Title: Tmem209 (Transmembrane protein 209) in Mus musculus [Q8BRG8]

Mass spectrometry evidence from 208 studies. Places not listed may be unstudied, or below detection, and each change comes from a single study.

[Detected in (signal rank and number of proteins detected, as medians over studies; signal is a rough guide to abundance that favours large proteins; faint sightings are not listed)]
• γδT17 cells; no. 960 of 6100 (1 study)
• thymus; no. 1800 of 8000 (1 study)
• naive CD4+ T cells; no. 1400 of 4500 (1 study)
• Th17 cells; no. 1700 of 6000 (1 study)
• hepatoma cells; no. 2200 of 8600 (1 study)
• pancreatic epithelial cells; no. 1800 of 5400 (1 study)
• activated CD4+ T cells; no. 1700 of 4800 (1 study)
• embryo; no. 1900 of 5400 (2 studies, 1500 to 2300)
• lymph node T cells; no. 2300 of 7000 (1 study)
• CD8+ T cells; no. 2300 of 6700 (11 studies, middle half 2200 to 2900)
• colon epithelium (Mus musculus with Citrobacter rodentium); no. 2300 of 6300 (1 study)
• Pfa1 cells; no. 1800 of 4100 (1 study)
• retinal progenitor cells; no. 2000 of 4700 (1 study)
• spermatogonia; no. 2300 of 5900 (2 studies, 1800 to 2800)
• N9 microglia; no. 2400 of 6300 (1 study)
• mIMCD-3 cells; no. 2000 of 4700 (1 study)
• MII oocytes; no. 2200 of 5200 (2 studies, 1900 to 2500)
• late 1-cell embryo; no. 2200 of 5200 (2 studies, 1900 to 2600)
• Neuro-2a cells; no. 2600 of 6900 (3 studies, 2300 to 4600)
• CD4+ T cells; no. 2600 of 7200 (4 studies, 1900 to 3700)
• head; no. 2400 of 5800 (1 study)
• E0771 cells; no. 2400 of 6000 (1 study)
• J774A.1 cells; no. 2500 of 5900 (1 study)
• embryo head; no. 2800 of 7400 (1 study)
• T cells; no. 2600 of 6100 (3 studies, 2100 to 2700)
• MH22a cells; no. 2600 of 6300 (1 study)
• ML-1 cells; no. 2700 of 7000 (1 study)
• fibroblasts; no. 2700 of 6400 (2 studies, 2100 to 3200)
• CGR8 cells; no. 2600 of 6000 (1 study)
• gastruloids; no. 2400 of 5000 (1 study)
• LM3 cells; no. 2600 of 5800 (1 study)
• NSC-34 cells; no. 2700 of 6300 (1 study)
• femur; no. 2700 of 6200 (1 study)
• spermatocytes; no. 2900 of 7000 (1 study)
• muscle stem cells; no. 2700 of 5900 (2 studies, 2600 to 2700)
• embryonic stem cells; no. 2500 of 5000 (23 studies, middle half 2200 to 2700)
• MIN6 cells; no. 3300 of 8300 (1 study)
• B16-F10 cells; no. 3100 of 7400 (1 study)
• inhibitory forebrain neurons; no. 2300 of 3800 (1 study)
• hepatocytes; no. 3200 of 7100 (2 studies, 2700 to 3600)
• B cells; no. 3100 of 6800 (2 studies, 3000 to 3300)
• forebrain excitatory neurons; no. 2600 of 4700 (1 study)
• cytotoxic T cells; no. 3100 of 6600 (5 studies, 2900 to 3200)
• spleen B cells; no. 3000 of 5900 (2 studies, 2900 to 3100)
• embryonic fibroblasts; no. 3200 of 6900 (12 studies, middle half 2700 to 3600)
• immortalized bone marrow-derived macrophages; no. 3100 of 6300 (1 study)
• preCFU-E bone marrow progenitors; no. 2600 of 4400 (1 study)
• natural killer cells; no. 2700 of 4600 (1 study)
• microglia; no. 3400 of 7200 (4 studies, 2500 to 4900)
• pluripotent stem cells; no. 3300 of 7000 (1 study)
• podocytes; no. 3400 of 7400 (1 study)
• late 2-cell embryo; no. 2900 of 5200 (2 studies, 2800 to 3100)
• forearm bone; no. 3200 of 6400 (1 study)
• embryonic cerebral cortex; no. 3000 of 5300 (1 study)
• LLC cells; no. 3000 of 5500 (1 study)
• spinal cord stem cell cultures; no. 3600 of 7700 (1 study)
• B16 cells; no. 3100 of 5600 (1 study)
• forebrain; no. 3600 of 7600 (1 study)
• glomeruli; no. 4100 of 9700 (1 study)
• brain endothelial cells; no. 2900 of 4900 (2 studies, 2800 to 3000)
• Ba/F3 cells; no. 3200 of 5700 (1 study)
• skin fibroblasts; no. 3100 of 5400 (1 study)
• IMG microglial cells; no. 3700 of 7700 (2 studies, 3600 to 3800)
• cancer-associated fibroblasts; no. 3100 of 5500 (1 study)
• anterior presomitic mesoderm; no. 3600 of 7500 (1 study)
• hematopoietic progenitor cells; no. 3400 of 6600 (1 study)
• cortical astrocytes; no. 3400 of 6500 (1 study)
• spinal cord macrophages; no. 3900 of 8400 (1 study)
• round spermatids; no. 3600 of 7000 (1 study)
• alveolar type 2 cells; no. 2600 of 3700 (1 study)
• posterior presomitic mesoderm; no. 3700 of 7400 (1 study)
• induced regulatory T cells; no. 2600 of 3800 (1 study)
• liver-recruited macrophages; no. 2900 of 4600 (1 study)
• blood progenitor cells; no. 3900 of 8300 (1 study)
• preMegE bone marrow progenitors; no. 2800 of 4200 (1 study)
• NIH-3T3 cells; no. 3600 of 6800 (3 studies, 3300 to 4100)
• activated B cells; no. 3900 of 7800 (2 studies, 3200 to 4500)
• bone marrow pro/pre-B cells; no. 2800 of 4200 (1 study)
• RAW264.7 cells; no. 3400 of 5700 (2 studies, 3200 to 3500)
• primary myoblasts; no. 3200 of 5000 (2 studies, 2700 to 3600)
• somites; no. 3900 of 7500 (1 study)
• intestinal organoids; no. 3000 of 4600 (1 study)
• small cell lung cancer cells; no. 3400 of 5700 (1 study)
• Th2 cells; no. 3800 of 7200 (2 studies, 3100 to 4500)
• testis; no. 4000 of 7800 (2 studies, 3200 to 4800)
• peritoneal macrophages; no. 3700 of 6800 (1 study)
• glomerulus; no. 3800 of 7200 (2 studies, 3700 to 4000)
• ovary; no. 4000 of 7900 (1 study)
• bone marrow-derived macrophages; no. 3800 of 7000 (2 studies, 3400 to 4200)
• cortical neurons (Mus musculus with West Nile virus); no. 3200 of 4800 (1 study)
• C2C12 cells; no. 3600 of 6100 (2 studies, 2700 to 4500)
• MutuDC cells; no. 3700 of 6400 (1 study)
• Paneth cells (Mus musculus with Salmonella enterica); no. 3100 of 4600 (1 study)
• lung fibroblasts; no. 3900 of 7100 (1 study)
• pancreatic cancer organoids; no. 3300 of 5100 (1 study)
• splenic red pulp macrophages; no. 3800 of 6400 (1 study)
• tenocytes; no. 3700 of 6200 (1 study)
• colon epithelial cells; no. 4000 of 6800 (3 studies, 3300 to 4000)
• bEnd.3 cells; no. 3600 of 5600 (1 study)
• cortical neurons; no. 3700 of 5800 (4 studies, 2700 to 4300)
• BMA3.1A7 cells; no. 3700 of 5500 (1 study)
• intestinal epithelial cells; no. 4200 of 7300 (1 study)
• primary neurons; no. 4700 of 9200 (1 study)
• spinal cord neural stem cells; no. 3700 of 5400 (1 study)
• kidney tubules; no. 3900 of 6100 (2 studies, 3700 to 4100)
• astrocytes; no. 4000 of 6100 (1 study)
• colon; no. 4800 of 8800 (3 studies, 2100 to 5300)
• liver sinusoidal endothelial cells; no. 4200 of 6500 (1 study)
• subcutaneous adipose tissue; no. 4900 of 8700 (1 study)
• BV-2 cells; no. 4100 of 6200 (3 studies, 3700 to 4200)
• Hepa 1-6 cells; no. 4600 of 7800 (1 study)
• hippocampus; no. 4600 of 7600 (2 studies, 3600 to 5600)
• pelvis; no. 4200 of 6100 (1 study)
• visceral adipose tissue; no. 5000 of 8700 (1 study)
• lung; no. 4900 of 7900 (5 studies, 3400 to 6000)
• bone marrow inflammatory monocytes; no. 4600 of 6700 (1 study)
• brain; no. 5400 of 8900 (2 studies, 5200 to 5600)
• thoracic aorta; no. 5100 of 7900 (1 study)
• dorsal root ganglion; no. 5500 of 8800 (2 studies, 5100 to 5800)
• kidney; no. 5100 of 7700 (4 studies, 3800 to 7300)
• liver; no. 5200 of 7900 (9 studies, middle half 4500 to 5400)
• striatum; no. 5500 of 8800 (1 study)
• brown adipose tissue; no. 5300 of 7900 (1 study)
• spleen; no. 5500 of 8300 (3 studies, 4600 to 5700)
• cerebral cortex; no. 6000 of 8600 (1 study)

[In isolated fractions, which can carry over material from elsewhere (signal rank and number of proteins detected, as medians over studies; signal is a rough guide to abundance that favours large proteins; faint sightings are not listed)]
• pluripotent stem cells, chromatin; no. 810 of 5600 (1 study)
• brain, pericentric heterochromatin; no. 610 of 2800 (1 study)
• embryonic stem cells, chromatin; no. 760 of 3500 (5 studies, 440 to 1300)
• embryonic stem cells, nuclear extract; no. 830 of 3800 (1 study)
• early differentiated embryonic stem cells, chromatin; no. 870 of 4200 (1 study)
• C2C12 cells, nucleus; no. 1000 of 5800 (1 study)
• embryonic stem cells, nucleus; no. 1100 of 6700 (1 study)
• epiblast stem cells, chromatin; no. 1000 of 4000 (1 study)

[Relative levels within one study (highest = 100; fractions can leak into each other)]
• MII oocytes 100, late 1-cell embryo 97, blastocyst 58, late 2-cell embryo 50, down to 8-cell embryo 30
• microglia 100, BV-2 cells 54, cultured microglia 16
• fractions of neural stem cells: nucleus 100, whole 36

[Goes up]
• CD3/CD28 activation for 24 h vs non-stimulated, empty vector [primary CD4+ T cells from mice transduced with an empty vector]: 1.6× (n=4)
• CD3/CD28 activation for 48 h vs non-stimulated, empty vector [primary CD4+ T cells from mice transduced with an empty vector]: 1.8× (n=4)
• CYLD-deficient vs wild-type, day 4 of reprogramming [mouse embryonic fibroblasts and early iPSC colonies during reprogramming with Yamanaka factors]: 1.9× (n=3)
• 72 h of epiblast-like cell induction vs untreated [mouse embryonic stem cells (E14TG2a) differentiated towards epiblast-like cells]: 1.6× (n=4)
• ethanol vs untreated, in wild-type cells [mouse kidney medullary (KM) cells]: quantified only in WT EtOH (n=3)
• treadmill exercise training vs sedentary, both on a high-fat diet [liver of mice]: 1.8× (n=8)

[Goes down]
• rapamycin vs no rapamycin, both with anti-IgM + anti-CD40 + IL-4 [primary B cells from mouse lymph nodes, activated in culture]: 1.6× (n=3)
• DSS colitis day 38 vs healthy [decellularized extracellular matrix of colon from mice]: 2.4× (n=5)
• differentiated enterocyte-like state (Wnt inhibition with IWP-2) vs crypt-like state (Wnt stimulation with CHIR99021) [mini-gut organoids grown from mouse Lgr5+ intestinal stem cells in Matrigel]: 1.8× (n=3)
• differentiated (Wnt inhibition, IWP-2) vs crypt-like (Wnt stimulation, CHIR99021) [mini-gut organoids grown in Matrigel from mouse Lgr5+ intestinal stem cells]: 1.9× (n=3)
• 4 weeks vs 1 week of age [kidney of C57BL/6J mice]: 1.5× (n=10)
• late 2-cell embryo vs late 1-cell embryo [mouse oocytes and preimplantation embryos]: 1.9× (n=3)
• hepatocyte Tsc1 knockout with RagA GTP vs wild type [livers of adult female mice after 24 h fasting]: 1.3× (n=4)
• Neisseria OMVs (50 µg/mL, 24 h) vs PBS [mouse macrophages in culture]: 1.7× (n=3)
• round spermatids vs late diplotene spermatocytes [sorted male germ cells from mouse testis]: 1.9× (n=3)
• cold (5 °C) vs thermoneutral (30 °C), 3 weeks [subcutaneous white adipose tissue of male C57BL/6J mice]: 1.7× (n=5)

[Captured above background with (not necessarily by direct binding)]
• anti-GR pull-down vs IgG pull-down, in wild-type cells [anti-GR ChIP pull-downs from mouse embryonic fibroblasts]: quantified only in wild-type GR (n=3)
• FLAG-Eif4a2 PTC pull-down vs empty FLAG vector [anti-FLAG pull-downs from Eif4a2-knockout mouse embryonic stem cells]: 4.1× (n=3)

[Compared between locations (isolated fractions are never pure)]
• pericentric heterochromatin vs whole nuclei, brain [Mus musculus brain]: 130× higher (n=3)
• isolated brain endothelial cells vs full brain tissue [Mus musculus]: 5.5× higher (n=4)
• pericentric heterochromatin vs whole nuclei, liver [Mus musculus liver]: 22× higher (n=3)
• nucleus vs whole cell input [mouse neural stem cells]: 2.8× higher (n=4)
• nucleus vs cytosol [mouse neural stem cells]: quantified only in nucleus (n=4)
• pDC vs cDC2 [Mus musculus]: 1.6× lower (n=4)

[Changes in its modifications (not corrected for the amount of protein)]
• S131 phosphorylation (Q8BRG8): insulin (100 nM, 10 min) vs no insulin, in MPQ-treated cells [mouse 3T3-L1 adipocytes differentiated in culture]: quantified only in MPQ insulin (n=4)
• S265 phosphorylation (Q8BRG8): 4OHT induction of cRAF-ErT2 (2 h) vs non-induced, both with DMSO [Erk1-knockout, Erk2-null mouse embryonic stem cells expressing analogue-sensitive Erk2 Q103A and inducible cRAF-ErT2]: 1.6× higher (n=3)
• S265 phosphorylation (Q8BRG8): 1-NM-PP1 vs DMSO pretreatment, both with 4OHT induction [Erk1-knockout, Erk2-null mouse embryonic stem cells expressing analogue-sensitive Erk2 Q103A and inducible cRAF-ErT2]: 1.5× lower (n=3)
• S7 phosphorylation (Q8BRG8): etoposide (0.5 µM, 4 h) vs untreated [mouse embryonic stem cells grown in SILAC medium]: 1.6× lower (n=2)
• S98 phosphorylation (Q8BRG8): HBSS starvation (1 h) vs fed DMEM, in ULK1-re-expressing cells [ULK1/ULK2 double knockout mouse embryonic fibroblasts]: 1.9× higher (n=5)